Proteins near cell-surface RNA on human MEL562 melanoma cells: TLR7 probe versus IgG control proximity labelling (rows 1–195 of 780)

Live human MEL562 melanoma cells were given a recombinant probe built from TLR7, an innate immune receptor that recognises single-stranded RNA, so that proteins near RNA on the cell surface were tagged with biotin. The tagged proteins were captured on streptavidin beads and compared with captures from a matching probe built on a control IgG. The study links this surface RNA to heparan sulfate and to RNA-binding proteins at the plasma membrane.

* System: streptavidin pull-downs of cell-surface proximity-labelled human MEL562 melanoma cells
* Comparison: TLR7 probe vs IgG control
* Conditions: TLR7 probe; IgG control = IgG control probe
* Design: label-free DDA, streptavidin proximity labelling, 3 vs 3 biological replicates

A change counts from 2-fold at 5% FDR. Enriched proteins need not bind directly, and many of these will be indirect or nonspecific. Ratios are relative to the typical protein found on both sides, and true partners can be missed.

Of 3958 proteins compared, 780 were enriched.

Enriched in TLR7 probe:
Gene or accession	Name	Factor	Replicates agreeing	q
CPM	Carboxypeptidase M	490-fold	3/3	4e-07
CD44	CD44 antigen	290-fold	3/3	0.0002
PROCR	Endothelial protein C receptor	110-fold	3/3	5e-05
PVR	Poliovirus receptor	86-fold	3/3	8e-05
CEACAM1	Cell adhesion molecule CEACAM1	83-fold	3/3	0.0004
PLXNB2	Plexin-B2	64-fold	3/3	0.0007
IL27RA	Interleukin 27 receptor, alpha, isoform CRA_a	63-fold	3/3	0.0003
PPIF	Peptidyl-prolyl cis-trans isomerase	52-fold	3/3	0.004
IGF1R	Insulin-like growth factor 1 receptor	49-fold	3/3	5e-05
ENPP1	Ectonucleotide pyrophosphatase/phosphodiesterase family member 1	49-fold	3/3	0.0002
SPR	Sepiapterin reductase	48-fold	3/3	0.001
NOTCH2	Neurogenic locus notch homolog protein 2	47-fold	3/3	0.0006
BLVRB	Flavin reductase (NADPH)	47-fold	3/3	0.002
B3KTT6	cDNA FLJ38699 fis, clone KIDNE2002168, highly similar to Short chain 3-hydroxyacyl-CoA dehydrogenase, mitochondrial (EC 1.1.1.35)	45-fold	3/3	0.002
HEL-S-99n	Calreticulin, isoform CRA_b	44-fold	3/3	0.001
ITGAV	ITGAV protein	42-fold	3/3	0.0003
MPZL1	Myelin protein zero-like 1, isoform CRA_b	40-fold	3/3	0.0003
ESD	S-formylglutathione hydrolase	38-fold	3/3	0.01
ITGB1	Integrin beta-1	38-fold	3/3	0.0001
CRYZ	Quinone oxidoreductase	34-fold	3/3	0.002
SSB	Autoantigen La	32-fold	3/3	0.0006
NQO1	NAD(P)H dehydrogenase [quinone] 1	31-fold	3/3	0.0002
YWHAG	14-3-3 protein gamma	31-fold	3/3	0.002
PTGFRN	Prostaglandin F2 receptor negative regulator	30-fold	3/3	0.0001
PFN1	Profilin-1	30-fold	3/3	0.001
INSR	Insulin receptor	30-fold	3/3	0.004
PTPA	Serine/threonine-protein phosphatase 2A activator	30-fold	3/3	0.0009
B4E0X1	Beta-2-microglobulin	29-fold	3/3	0.002
TLR7	TLR7	29-fold	3/3	0.0005
APEX1	DNA repair nuclease/redox regulator APEX1	29-fold	3/3	0.005
B7Z5W1	cDNA FLJ54854, highly similar to Junctional adhesion molecule A	29-fold	3/3	0.01
PGK1	Phosphoglycerate kinase 1	28-fold	3/3	0.0001
GCLC	Glutamate-cysteine ligase	28-fold	3/3	0.0005
PPIB	Peptidyl-prolyl cis-trans isomerase B	28-fold	3/3	0.0003
B4DLV7	Rab GDP dissociation inhibitor	27-fold	3/3	0.0005
IGSF3	Immunoglobulin superfamily member 3	27-fold	3/3	0.0001
B4E0Z6	cDNA FLJ59809, highly similar to Bone marrow stromal antigen 2	27-fold	3/3	0.0001
PDXK	Pyridoxal kinase	25-fold	3/3	0.02
ICAM1	Intercellular adhesion molecule 1	25-fold	3/3	0.0001
SLC39A6	Zinc transporter ZIP6	24-fold	3/3	0.0004
TMEM30A	Cell cycle control protein 50A	24-fold	3/3	0.0005
CD46	Membrane cofactor protein	23-fold	3/3	0.0004
LRRC4B	Leucine-rich repeat-containing protein 4B	23-fold	3/3	9e-05
HEL-S-66	Epididymis secretory protein Li 66	23-fold	3/3	0.007
B7Z992	cDNA FLJ53698, highly similar to Gelsolin	21-fold	3/3	0.0007
HEL-S-26	Isocitrate dehydrogenase	21-fold	3/3	9e-05
CD109	CD109 antigen	21-fold	3/3	5e-05
Q59FR8	Galectin	20-fold	3/3	0.006
PITPNB	Phosphatidylinositol transfer protein beta isoform	20-fold	3/3	0.0009
MELTF	Melanotransferrin	20-fold	3/3	0.0006
BTN2A1	Butyrophilin subfamily 2 member A1	18-fold	3/3	5e-05
BDH2	3-hydroxybutyrate dehydrogenase, type 2, isoform CRA_b	18-fold	3/3	5e-05
NECTIN2	Nectin-2	17-fold	3/3	0.0005
HEL-S-78p	Epididymis secretory sperm binding protein Li 78p	17-fold	3/3	0.007
A8K486	Peptidyl-prolyl cis-trans isomerase	17-fold	3/3	0.0006
GDI1	Rab GDP dissociation inhibitor alpha	17-fold	3/3	0.005
CS	Citrate synthase, mitochondrial	17-fold	3/3	0.001
KIT	Mast/stem cell growth factor receptor Kit	16-fold	3/3	0.0005
SNX12	Sorting nexin-12	16-fold	3/3	0.003
NANS	N-acetylneuraminate-9-phosphate synthase	16-fold	3/3	0.002
ACADM	Acyl-Coenzyme A dehydrogenase, C-4 to C-12 straight chain, isoform CRA_a	15-fold	3/3	0.003
SCRN1	Secernin 1	15-fold	3/3	0.002
NRP2	Neuropilin-2	15-fold	3/3	5e-05
IGSF8	Immunoglobulin superfamily member 8	15-fold	3/3	0.0005
OLA1	Obg-like ATPase 1	15-fold	3/3	5e-05
IVD	Isovaleryl-CoA dehydrogenase, mitochondrial	14-fold	3/3	0.0003
SMS	Spermine synthase	14-fold	3/3	0.008
YWHAZ	14-3-3 protein zeta/delta	13-fold	3/3	0.001
PA2G4	Proliferation-associated 2G4, 38kDa, isoform CRA_a	13-fold	3/3	0.002
DKFZp686N02209	Uncharacterized protein DKFZp686N02209	13-fold	3/3	0.002
HEL-S-303	Epididymis secretory protein Li 303	13-fold	3/3	0.008
HTATIP2	Protein HTATIP2	13-fold	3/3	0.002
AKR7A2	Aflatoxin B1 aldehyde reductase member 2	13-fold	3/3	0.002
CPT2	Carnitine O-palmitoyltransferase 2, mitochondrial	13-fold	3/3	0.02
Q53G35	Phosphoglycerate mutase	13-fold	3/3	0.01
MRPL46	Large ribosomal subunit protein mL46	13-fold	3/3	0.0005
ALDOA	Fructose-bisphosphate aldolase A	12-fold	3/3	0.005
FAT2	Protocadherin Fat 2	12-fold	3/3	0.0006
ACO2	Aconitate hydratase, mitochondrial	12-fold	3/3	5e-05
PPA1	Inorganic pyrophosphatase	12-fold	3/3	0.002
ITGA1	Integrin alpha-1	12-fold	3/3	0.0003
NUDT9	Nudix (Nucleoside diphosphate linked moiety X)-type motif 9, isoform CRA_b	12-fold	3/3	0.0003
B3KP90	cDNA FLJ31447 fis, clone NT2NE2000913, highly similar to Protein phosphatase 2C isoform beta (EC 3.1.3.16)	12-fold	3/3	0.02
ALDH9A1	4-trimethylaminobutyraldehyde dehydrogenase	12-fold	3/3	0.0005
GSN	Gelsolin	12-fold	3/3	0.0002
ARRB1	Beta-arrestin-1	12-fold	3/3	0.004
AGL	Amylo-alpha-1, 6-glucosidase, 4-alpha-glucanotransferaseprovided	12-fold	3/3	0.01
PFAS	Phosphoribosylformylglycinamidine synthase (FGAR amidotransferase), isoform CRA_b	12-fold	3/3	0.0001
SCARB1	Scavenger receptor class B, member 1, isoform CRA_b	12-fold	3/3	0.0004
ERP44	Endoplasmic reticulum resident protein 44	12-fold	3/3	0.0004
HEL-S-34	Epididymis secretory protein Li 34	11-fold	3/3	0.003
DCXR	L-xylulose reductase	11-fold	3/3	0.001
A0A140VJR2	Testicular tissue protein Li 138	11-fold	3/3	0.009
CEMIP2	Cell surface hyaluronidase CEMIP2	11-fold	3/3	0.0001
C11orf68	UPF0696 protein C11orf68	11-fold	3/3	0.003
GALM	Galactose mutarotase	11-fold	3/3	0.04
CSPG4	Chondroitin sulfate proteoglycan 4	11-fold	3/3	5e-05
ECE1	Endothelin converting enzyme 1, isoform CRA_b	11-fold	3/3	0.005
UBE2V1	Ubiquitin-conjugating enzyme E2 variant 1	11-fold	3/3	0.001
CD320	CD320 antigen	11-fold	3/3	0.0006
CARHSP1	Calcium-regulated heat-stable protein 1	11-fold	3/3	0.0007
ANXA4	Annexin A4	11-fold	3/3	0.02
AK2	Adenylate kinase 2, mitochondrial	10-fold	3/3	0.002
A8KAQ3	Sortilin	10-fold	3/3	0.01
ITGB5	Integrin beta-5	10-fold	3/3	0.02
B7Z6Q5	Beta-galactosidase	10-fold	3/3	0.003
A0A140VKC8	Testis tissue sperm-binding protein Li 45a	10-fold	3/3	0.0001
PMPCA	Mitochondrial-processing peptidase subunit alpha	10-fold	3/3	0.007
PCYT2	Ethanolamine-phosphate cytidylyltransferase	10-fold	3/3	0.002
YKT6	Synaptobrevin homolog YKT6	9.9-fold	3/3	0.003
ADGRE5	Adhesion G protein-coupled receptor E5	9.9-fold	3/3	0.0002
HEL-S-130P	Cathepsin D (Lysosomal aspartyl peptidase), isoform CRA_a	9.8-fold	3/3	0.007
ANP32A	Acidic leucine-rich nuclear phosphoprotein 32 family member A	9.6-fold	3/3	0.0006
B2RBP3	cDNA, FLJ95615, highly similar to Homo sapiens ubiquitin-activating enzyme E1C (UBA3 homolog, yeast)(UBE1C), mRNA	9.6-fold	3/3	0.005
SDHA	Succinate dehydrogenase [ubiquinone] flavoprotein subunit, mitochondrial	9.4-fold	3/3	0.004
Q86U75	Dihydropyrimidinase-like 2	9.3-fold	3/3	0.002
B4DN31	Chitinase domain-containing protein 1	9.2-fold	3/3	0.003
DCPS	m7GpppX diphosphatase	9.2-fold	3/3	0.005
B4DJ30	cDNA FLJ61290, highly similar to Neutral alpha-glucosidase AB	9-fold	3/3	0.0008
BANF1	Barrier to autointegration factor 1, isoform CRA_a	9-fold	3/3	0.001
CYC1	Cytochrome c1, heme protein, mitochondrial	8.8-fold	3/3	0.007
PSMB6	Proteasome subunit beta type-6	8.8-fold	3/3	0.002
HSPG2	Basement membrane-specific heparan sulfate proteoglycan core protein	8.8-fold	3/3	0.003
EIF5A	Eukaryotic translation initiation factor 5A-1	8.8-fold	3/3	0.0009
PLXNA1	Plexin-A1	8.7-fold	3/3	0.001
MIPEP	Mitochondrial intermediate peptidase	8.7-fold	3/3	0.0009
UBE1	Testicular secretory protein Li 63	8.7-fold	3/3	0.0005
PGD	6-phosphogluconate dehydrogenase, decarboxylating	8.6-fold	3/3	0.001
ITGA2	Integrin alpha-2	8.6-fold	3/3	0.001

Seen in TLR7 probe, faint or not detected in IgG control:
Gene or accession	Description	Replicates detected
CD59	CD59 glycoprotein	3/3
NRCAM	Neuronal cell adhesion molecule	3/3
CD58	Lymphocyte function-associated antigen 3	3/3
CDH19	Cadherin-19	3/3
ENOPH1	Enolase-phosphatase E1	3/3
MPZ	Myelin protein P0	3/3
CNTN1	Contactin 1, isoform CRA_a	3/3
PLAUR	Urokinase plasminogen activator surface receptor	3/3
DIABLO	Diablo-like protein isoform 1	3/3
CELSR2	Cadherin EGF LAG seven-pass G-type receptor 2	3/3
FAT1	Protocadherin Fat 1	3/3
NUTF2	Nuclear transport factor 2	3/3
Q9Y3E8	CGI-150 protein	3/3
SCARF2	Scavenger receptor class F member 2	3/3
PPIL3	Peptidyl-prolyl cis-trans isomerase	3/3
PTPRG	Receptor-type tyrosine-protein phosphatase gamma	3/3
B2RBH2	cDNA, FLJ95508, highly similar to Homo sapiens 5'-nucleotidase, ecto (CD73) (NT5E), mRNA	3/3
HEL-S-132P	Epididymis secretory sperm binding protein Li 132P	3/3
GLUD2	Glutamate dehydrogenase 2, mitochondrial	3/3
RTN4RL2	Reticulon 4 receptor-like 2	3/3
CADM4	Cell adhesion molecule 4	3/3
CD99L2	CD99 antigen-like 2, isoform CRA_d	3/3
A8K6Q6	CD276 antigen	3/3
ENAH	Protein enabled homolog	3/3
B7Z3K9	Fructose-bisphosphate aldolase	3/3
PCDH7	Protocadherin-7	3/3
PIN4	Peptidyl-prolyl cis-trans isomerase NIMA-interacting 4	3/3
PTPRF	Receptor-type tyrosine-protein phosphatase F	3/3
PITPNA	Phosphatidylinositol transfer protein alpha isoform	3/3
PLXNC1	Plexin-C1	3/3
NOTCH3	Neurogenic locus notch homolog protein 3	3/3
NEO1	Neogenin	3/3
IFNGR1	Interferon gamma receptor 1 isoform 1	3/3
MECR	Enoyl-[acyl-carrier-protein] reductase, mitochondrial	3/3
A8K646	cDNA FLJ75699, highly similar to Homo sapiens osteoclast stimulating factor 1 (OSTF1), mRNA	3/3
A8K2Q6	Peptidyl-prolyl cis-trans isomerase	3/3
SIRT5	NAD-dependent protein deacylase sirtuin-5, mitochondrial	3/3
ENTPD1	Ectonucleoside triphosphate diphosphohydrolase 1	3/3
EIF1	Eukaryotic translation initiation factor 1	3/3
DCHS1	Protocadherin-16	3/3
GALNT7	N-acetylgalactosaminyltransferase 7	3/3
ITGA9	Integrin alpha-9	3/3
CLMP	CXADR-like membrane protein	3/3
CAPZA1	F-actin-capping protein subunit alpha-1	3/3
PTPRS	Receptor-type tyrosine-protein phosphatase S	3/3
PDE6D	PDE6D protein	3/3
A8K4W5	cDNA FLJ76813, highly similar to Homo sapiens acetyl-Coenzyme A acetyltransferase 2 (acetoacetyl Coenzyme A thiolase), mRNA	3/3
HSPA8	Heat shock cognate 71 kDa protein	3/3
CDH2	Cadherin 2, type 1, N-cadherin (Neuronal), isoform CRA_b	3/3
PPA2	Inorganic pyrophosphatase 2, mitochondrial	3/3
NUDT3	Diphosphoinositol polyphosphate phosphohydrolase 1	3/3
EPS15	Epidermal growth factor receptor substrate 15	3/3
CZIB	CXXC motif containing zinc binding protein	3/3
GSTZ1	Maleylacetoacetate isomerase	3/3
SHMT1	Serine hydroxymethyltransferase, cytosolic	3/3
HIBADH	3-hydroxyisobutyrate dehydrogenase	3/3
PPM1A	Protein phosphatase 1A (Formerly 2C), magnesium-dependent, alpha isoform, isoform CRA_a	3/3
NUDT16	U8 snoRNA-decapping enzyme	3/3
EFNB1	Ephrin-B1	3/3
XYLB	Xylulose kinase	3/3
KCNAB2	Potassium voltage-gated channel, shaker-related subfamily, beta member 2, isoform CRA_a	3/3
ODR4	Protein odr-4 homolog	3/3
B2R7F8	Plasminogen	3/3
A8K8A4	cDNA FLJ77640, highly similar to Homo sapiens copine II (CPNE2), mRNA	3/3
Rab11a	RAB11A, member RAS oncogene family, isoform CRA_a	3/3
TRMT11	tRNA (guanine(10)-N(2))-methyltransferase TRMT11	3/3

Most of the strongly enriched proteins sit at the plasma membrane, among them CD44, carboxypeptidase M, PVR, CEACAM1, integrins β1 and αV, and the insulin and IGF-1 receptors. Neural-crest adhesion molecules such as myelin protein P0, cadherin-19, NRCAM and contactin-1 fit the melanocytic origin of the cells. Several cytosolic enzymes (BLVRB, sepiapterin reductase, NQO1, CRYZ) are also enriched, and they may reflect labelling or capture of intracellular proteins rather than true surface neighbours.